Pulmonary surfactant-associated protein B (SFTPB) in Homo sapiens

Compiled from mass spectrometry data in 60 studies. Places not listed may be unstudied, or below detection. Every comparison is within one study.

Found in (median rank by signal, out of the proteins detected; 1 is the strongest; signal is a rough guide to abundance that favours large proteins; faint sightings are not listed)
bronchoalveolar lavage fluid; no. 77 of 1800 (5 studies, 12 to 140)
lung adenocarcinoma; no. 220 of 4800 (2 studies, 120 to 310)
alveolar type 2 epithelial cells; no. 200 of 2600 (1 study)
honeycomb cyst airway; no. 230 of 3500 (1 study)
feces; no. 110 of 610 (1 study)
small airway; no. 240 of 2600 (1 study)
bronchoalveolar lavage fluid (Homo sapiens with Severe acute respiratory syndrome coronavirus 2); no. 130 of 720 (1 study)
sputum; no. 160 of 960 (5 studies, 100 to 180)
lung alveoli; no. 230 of 1700 (1 study)
lung airway cells; no. 220 of 1500 (1 study)
epithelium overlying fibroblastic foci; no. 300 of 2500 (1 study)
amniotic fluid; no. 310 of 1700 (2 studies, 120 to 510)
alveoli; no. 320 of 1400 (1 study)
lung; no. 530 of 3200 (8 studies, middle half 440 to 970)
lung tumor; no. 770 of 4700 (5 studies, 310 to 1700)
TT cells; no. 1000 of 8100 (1 study)
metastatic tumor; no. 660 of 2100 (1 study)
blood plasma; no. 380 of 670 (7 studies, 190 to 740)
thyroid; no. 740 of 1900 (1 study)
thrombus; no. 1100 of 2300 (1 study)
fibroblastic foci; no. 1100 of 2000 (2 studies, 760 to 1500)
NCI-H660 cells; no. 3500 of 9500 (1 study)
carotid atherosclerotic plaque; no. 2700 of 4400 (1 study)

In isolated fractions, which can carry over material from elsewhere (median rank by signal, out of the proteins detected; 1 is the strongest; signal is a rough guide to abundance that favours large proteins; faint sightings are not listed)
lung, soluble fraction; no. 47 of 2300 (1 study)
lung, extracellular vesicles; no. 110 of 1800 (1 study)
amniotic fluid, extracellular vesicles; no. 200 of 3400 (2 studies, 70 to 330)
lung, insoluble fraction; no. 130 of 1400 (1 study)
H2228 cells, culture medium; no. 130 of 1300 (1 study)
bronchoalveolar lavage fluid, depleted of abundant proteins; no. 150 of 1200 (2 studies, 120 to 170)
blood plasma, depleted of abundant proteins; no. 400 of 1600 (3 studies, 240 to 420)

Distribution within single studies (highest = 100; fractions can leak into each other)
TT cells 100

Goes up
albumin-depleted amniotic fluid from pregnant women | about 26 weeks vs about 20 weeks of gestation | 1.8-fold (n=7)
albumin-depleted amniotic fluid from pregnant women | about 31-33 weeks vs about 20 weeks of gestation | 1.7-fold (n=7)
extracellular vesicles isolated from human amniotic fluid | term vs second trimester gestation | 17-fold (n=6)
extracellular vesicles isolated from human blood plasma | severe vs mild COVID-19 | 3.4-fold (n=8)
low molecular weight protein fraction of human serum | gastric carcinoma after surgery vs healthy controls | 1.8-fold (n=13)
high-abundance-protein-depleted serum from adult humans | COVID-19 patients vs healthy controls | 2.1-fold (n=7)
serum from human adults | ARDS vs healthy controls | 6.9-fold (n=5)
insoluble ECM fraction of human lung tissue | idiopathic pulmonary fibrosis vs non-ILD control | 4.1-fold (n=5)
sputum of adults and adolescents | elexacaftor/tezacaftor/ivacaftor therapy (3 months) vs before therapy, in cystic fibrosis | 6.3-fold (n=33)
sputum of adults and adolescents | primary ciliary dyskinesia vs cystic fibrosis before therapy | 35-fold (n=29)
sputum of adults and adolescents | primary ciliary dyskinesia vs cystic fibrosis on elexacaftor/tezacaftor/ivacaftor therapy | 5.6-fold (n=29)
sputum of people with cystic fibrosis | ELX/TEZ/IVA treatment vs baseline before treatment | 13-fold (n=23)

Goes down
proliferative early-passage human IMR90 lung fibroblasts | Inflachromene (5 days) vs untreated | quantified only in untreated (n=3)
lung tissue of non-small cell lung cancer patients | lung tumor vs normal tumor-adjacent tissue | 3.3-fold (n=25)
early-stage non-small cell lung cancer tumours | squamous cell carcinoma vs adenocarcinoma | 2-fold (n=32)
early-stage non-small cell lung cancer tumours | large cell carcinoma vs adenocarcinoma | 1.8-fold (n=22)
early-stage non-small cell lung cancer tumours | large cell neuroendocrine carcinoma vs adenocarcinoma | 2-fold (n=10)

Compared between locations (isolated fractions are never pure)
Homo sapiens | fibroblastic focus vs adjacent alveoli | 3.2-fold lower (n=6)
laser-capture microdissected formalin-fixed lung tissue from humans | fibroblastic foci vs IPF alveoli | 7.2-fold lower (n=12)
laser-microdissected formalin-fixed paraffin-embedded lung sections from people with idiopathic pulmonary fibrosis | blood vessels vs alveoli | 6.1-fold lower (n=3)